Title: PNMA family member 6E (Pnma6e), Mus musculus

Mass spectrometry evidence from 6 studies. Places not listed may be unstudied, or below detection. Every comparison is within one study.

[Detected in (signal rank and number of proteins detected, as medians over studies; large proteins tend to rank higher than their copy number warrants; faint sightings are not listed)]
- spermatogonia | rank 640 of 4600 (1 study)
- testis | rank 2900 of 7200 (2 studies, 1700 to 4100)

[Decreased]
- female 1.8 XX mouse embryonic stem cells | XO vs XX wild type | 2.8x (n=6)
- female 1.8 XX mouse embryonic stem cells | Klhl13 and Dusp9 heterozygous deletion vs XX wild type | 1.9x (n=6)
- mouse embryonic stem cell-derived gastruloids | 96 h vs 0 h | quantified only in 0 h (n=3)
- mouse embryonic stem cell-derived gastruloids | 120 h vs 0 h | quantified only in 0 h (n=3)
- oocyte-like cells (mini-oocytes) induced in culture from mouse embryonic stem cells vs fully grown oocytes collected from ovaries of mice | 4F mini-oocytes (day 21) vs in vivo fully grown oocytes | 1.8x (n=3)